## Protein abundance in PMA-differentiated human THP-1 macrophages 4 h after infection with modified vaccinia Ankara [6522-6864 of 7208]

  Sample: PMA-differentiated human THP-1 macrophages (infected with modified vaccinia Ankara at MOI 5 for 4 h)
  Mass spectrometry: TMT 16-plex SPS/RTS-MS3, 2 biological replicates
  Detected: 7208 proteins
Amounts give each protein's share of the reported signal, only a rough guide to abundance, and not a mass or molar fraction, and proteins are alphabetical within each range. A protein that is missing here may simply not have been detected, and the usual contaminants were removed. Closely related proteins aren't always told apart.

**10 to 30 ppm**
  ABHD17B [Q5VST6]
  ADSS1 [Q8N142]
  AGT [P01019]
  AMDHD2 [Q9Y303]
  ANKRD11 [Q6UB99]
  BAG4 [O95429]
  BEND3 [Q5T5X7]
  BOLA1 [Q9Y3E2]
  BTBD9 [Q96Q07]
  C15orf40 [Q8WUR7]
  C19orf47 [Q8N9M1]
  CASP2 [P42575]
  CCDC82 [Q8N4S0]
  CDAN1 [Q8IWY9]
  CDK9 [P50750]
  CDS2 [O95674]
  CEP162 [Q5TB80]
  CEP44 [Q9C0F1]
  CEP78 [Q5JTW2]
  CHAF1A [Q13111]
  CHD6 [Q8TD26]
  CHST12 [Q9NRB3]
  CHST14 [Q8NCH0]
  CIR1 [Q86X95]
  COLGALT2 [Q8IYK4]
  COMTD1 [Q86VU5]
  COPS9 [Q8WXC6]
  CRISPLD2 [Q9H0B8]
  CTSO [P43234]
  CWF19L2 [Q2TBE0]
  DDAH2 [O95865]
  DDX4 [Q9NQI0]
  DNAJB9 [Q9UBS3]
  DNAJC17 [Q9NVM6]
  DNASE2 [O00115]
  DROSHA [Q9NRR4]
  DTWD2 [Q8NBA8]
  DUSP4 [Q13115]
  FAM169A [Q9Y6X4]
  FBXL19 [Q6PCT2]
  FBXL6 [Q8N531]
  FBXO45 [P0C2W1]
  FKBPL [Q9UIM3]
  FLCN [Q8NFG4]
  GABARAPL2 [P60520]
  GIGYF1 [O75420]
  HAAO [P46952]
  HGSNAT [Q68CP4]
  HMGN2 [P05204]
  HSPG2 [P98160]
  IFITM3 [Q01628]
  IFNGR1 [P15260]
  IGF1R [P08069]
  ILRUN [Q9H6K1]
  ITFG2 [Q969R8]
  JAK3 [P52333]
  KIF2C [Q99661]
  KLHL42 [Q9P2K6]
  KLHL7 [Q8IXQ5]
  KPTN [Q9Y664]
  LDLR [P01130]
  LETM2 [Q2VYF4]
  LGALS3BP [Q08380]
  LTBP2 [Q14767]
  LYRM2 [Q9NU23]
  LYZ [P61626]
  MAP1A [P78559]
  MAP3K11 [Q16584]
  MAP3K2 [Q9Y2U5]
  MAP4K3 [Q8IVH8]
  MED18 [Q9BUE0]
  MED20 [Q9H944]
  MEN1 [O00255]
  METTL18 [O95568]
  MFAP1 [P55081]
  MID1IP1 [Q9NPA3]
  MMGT1 [Q8N4V1]
  MRPL34 [Q9BQ48]
  MRPL42 [Q9Y6G3]
  MRPS18C [Q9Y3D5]
  MSL3 [Q8N5Y2]
  MTERF1 [Q99551]
  MTFR1 [Q15390]
  MTRF1L [Q9UGC7]
  MYO19 [Q96H55]
  NABP1 [Q96AH0]
  NDUFB4 [O95168]
  NDUFC2 [O95298]
  NFIC [P08651]
  NGRN [Q9NPE2]
  NPHP3 [Q7Z494]
  NRIP3 [Q9NQ35]
  OPG155 [P60671] from Vaccinia virus
  PALM [O75781]
  PARL [Q9H300]
  PGAP6 [Q9HCN3]
  PIP5K1A [Q99755]
  PLEKHF1 [Q96S99]
  PLEKHJ1 [Q9NW61]
  PMM1 [Q92871]
  POLE4 [Q9NR33]
  POLR3H [Q9Y535]
  PPP1R14B [Q96C90]
  PRIM2 [P49643]
  PROSER1 [Q86XN7]
  PRTN3 [P24158]
  PWWP2A [Q96N64]
  RAB11FIP4 [Q86YS3]
  RGS3 [P49796]
  RNF146 [Q9NTX7]
  RPP25 [Q9BUL9]
  RWDD2B [P57060]
  SAMD1 [Q6SPF0]
  SELENOO [Q9BVL4]
  SENP5 [Q96HI0]
  SERGEF [Q9UGK8]
  SH2B1 [Q9NRF2]
  SHARPIN [Q9H0F6]
  SHPRH [Q149N8]
  SIGLEC9 [Q9Y336]
  SINHCAF [Q9NP50]
  SLC10A7 [Q0GE19]
  SLC15A4 [Q8N697]
  SLC25A25 [Q6KCM7]
  SLC38A1 [Q9H2H9]
  SLC39A10 [Q9ULF5]
  SPA17 [Q15506]
  SPHK2 [Q9NRA0]
  SPIN1 [Q9Y657]
  SPNS1 [Q9H2V7]
  SPTY2D1 [Q68D10]
  SS18 [Q15532]
  TENT2 [Q6PIY7]
  TERF1 [P54274]
  TIFA [Q96CG3]
  TLR1 [Q15399]
  TOPORS [Q9NS56]
  TPGS1 [Q6ZTW0]
  TREX1 [Q9NSU2]
  TRPM4 [Q8TD43]
  TTC3 [P53804]
  TTC31 [Q49AM3]
  UBE2B [P63146]
  UBE2D3 [P61077]
  UBXN8 [O00124]
  WDR4 [P57081]
  YAP1 [P46937]
  YDJC [A8MPS7]
  ZFYVE19 [Q96K21]
  ZHX1 [Q9UKY1]
  ZMYM1 [Q5SVZ6]

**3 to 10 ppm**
  ABHD2 [P08910]
  ACP6 [Q9NPH0]
  ADAM28 [Q9UKQ2]
  ADAT1 [Q9BUB4]
  AHR [P35869]
  ALKBH6 [Q3KRA9]
  ANAPC10 [Q9UM13]
  APOBEC3C [Q9NRW3]
  ARHGAP21 [Q5T5U3]
  ATXN1L [P0C7T5]
  BMP8B [P34820]
  BPGM [P07738]
  BRPF3 [Q9ULD4]
  BUD23 [O43709]
  C1orf122 [Q6ZSJ8]
  CALCOCO1 [Q9P1Z2]
  CALHM2 [Q9HA72]
  CAVIN1 [Q6NZI2]
  CCDC174 [Q6PII3]
  CD58 [P19256]
  CDK17 [Q00537]
  CEBPG [P53567]
  CEP104 [O60308]
  CFAP58 [Q5T655]
  CFD [P00746]
  CLCN3 [P51790]
  CLN8 [Q9UBY8]
  CNNM3 [Q8NE01]
  COX6A1 [P12074]
  CRMP1 [Q14194]
  CSPP1 [Q1MSJ5]
  CTSH [P09668]
  CWC15 [Q9P013]
  CWC25 [Q9NXE8]
  CXCL8 [P10145]
  CYP19A1 [P11511]
  CYP2S1 [Q96SQ9]
  DAPP1 [Q9UN19]
  DHRS11 [Q6UWP2]
  DISP1 [Q96F81]
  DOCK7 [Q96N67]
  DUSP14 [O95147]
  EAPP [Q56P03]
  EBF1 [Q9UH73]
  ENTPD1 [P49961]
  EOMES [O95936]
  ERMAP [Q96PL5]
  ESS2 [Q96DF8]
  ETFRF1 [Q6IPR1]
  ETS1 [P14921]
  FAM162A [Q96A26]
  FAM210A [Q96ND0]
  FAM78A [Q5JUQ0]
  FBXL15 [Q9H469]
  FBXO6 [Q9NRD1]
  FCF1 [Q9Y324]
  FKTN [O75072]
  FUT4 [P22083]
  GAS2L1 [Q99501]
  GDE1 [Q9NZC3]
  GLDC [P23378]
  GNA11 [P29992]
  GNG12 [Q9UBI6]
  GPX3 [P22352]
  GRAMD1B [Q3KR37]
  GTF3A [Q92664]
  H1-2 [P16403]
  H3-3A [P84243]
  H3C15 [Q71DI3]
  HACE1 [Q8IYU2]
  HBEGF [Q99075]
  HLA-DRA [P01903]
  HMBOX1 [Q6NT76]
  HMG20B [Q9P0W2]
  HPS6 [Q86YV9]
  IDUA [P35475]
  IFT122 [Q9HBG6]
  IL10RB [Q08334]
  IQSEC2 [Q5JU85]
  ITPR3 [Q14573]
  ITPRIPL2 [Q3MIP1]
  JAGN1 [Q8N5M9]
  JCAD [Q9P266]
  KANSL1 [Q7Z3B3]
  KAT2A [Q92830]
  KCNAB1 [Q14722]
  KCTD3 [Q9Y597]
  KIF11 [P52732]
  LLGL1 [Q15334]
  LYRM7 [Q5U5X0]
  LYSMD3 [Q7Z3D4]
  MAP4K5 [Q9Y4K4]
  MDFIC [Q9P1T7]
  MED10 [Q9BTT4]
  METTL2B [Q6P1Q9]
  MGRN1 [O60291]
  MIGA1 [Q8NAN2]
  MINDY1 [Q8N5J2]
  MLST8 [Q9BVC4]
  MPO [P05164]
  MRTFA [Q969V6]
  MSL2 [Q9HCI7]
  MTA3 [Q9BTC8]
  MTERF4 [Q7Z6M4]
  MTHFSD [Q2M296]
  NAA20 [P61599]
  NAT14 [Q8WUY8]
  NEDD9 [Q14511]
  NFYA [P23511]
  NGEF [Q8N5V2]
  NIPSNAP3B [Q9BS92]
  NLRC5 [Q86WI3]
  NPHP4 [O75161]
  NUDT18 [Q6ZVK8]
  NYNRIN [Q9P2P1]
  ORMDL2 [Q53FV1]
  OSBP2 [Q969R2]
  OSGEPL1 [Q9H4B0]
  PAAT [Q9H8K7]
  PACSIN3 [Q9UKS6]
  PCGF3 [Q3KNV8]
  PHACTR4 [Q8IZ21]
  PHAF1 [Q9BSU1]
  PHF8 [Q9UPP1]
  PHLDA3 [Q9Y5J5]
  PKD2 [Q13563]
  PLCD1 [P51178]
  POC1B [Q8TC44]
  POLR2F [P61218]
  PPHLN1 [Q8NEY8]
  PRDM15 [P57071]
  PTPRB [P23467]
  PUS3 [Q9BZE2]
  PUS7L [Q9H0K6]
  R3HCC1L [Q7Z5L2]
  RABAC1 [Q9UI14]
  RACGAP1 [Q9H0H5]
  RAPGEF2 [Q9Y4G8]
  RBM7 [Q9Y580]
  REST [Q13127]
  RGP1 [Q92546]
  RNF111 [Q6ZNA4]
  RNPEPL1 [Q9HAU8]
  RPL36AL [Q969Q0]
  RPS19BP1 [Q86WX3]
  SAP30L [Q9HAJ7]
  SCOC [Q9UIL1]
  SCRN1 [Q12765]
  SGK1 [O00141]
  SHB [Q15464]
  SHPK [Q9UHJ6]
  SLC35B3 [Q9H1N7]
  SLC38A7 [Q9NVC3]
  SLC5A3 [P53794]
  SLF2 [Q8IX21]
  SLITRK4 [Q8IW52]
  SMIM19 [Q96E16]
  SMTN [P53814]
  SNX7 [Q9UNH6]
  ST3GAL5 [Q9UNP4]
  STYX [Q8WUJ0]
  SUDS3 [Q9H7L9]
  SYTL1 [Q8IYJ3]
  TACC3 [Q9Y6A5]
  TAF5L [O75529]
  TANC2 [Q9HCD6]
  TBPL2 [Q6SJ96]
  TCEAL1 [Q15170]
  TDP2 [O95551]
  TIMM17A [Q99595]
  TMED3 [Q9Y3Q3]
  TMEM65 [Q6PI78]
  TOGARAM1 [Q9Y4F4]
  TOMM20 [Q15388]
  TRAPPC1 [Q9Y5R8]
  TRIAP1 [O43715]
  TRIM3 [O75382]
  TRIM47 [Q96LD4]
  TRMT13 [Q9NUP7]
  TSC22D2 [O75157]
  TTC38 [Q5R3I4]
  VEZT [Q9HBM0]
  WEE1 [P30291]
  YIPF4 [Q9BSR8]
  YJU2B [P13994]
  ZBTB14 [O43829]
  ZC3H12C [Q9C0D7]
  ZCCHC17 [Q9NP64]
  ZCCHC24 [Q8N2G6]
  ZCCHC4 [Q9H5U6]
  ZKSCAN1 [P17029]
  ZNF428 [Q96B54]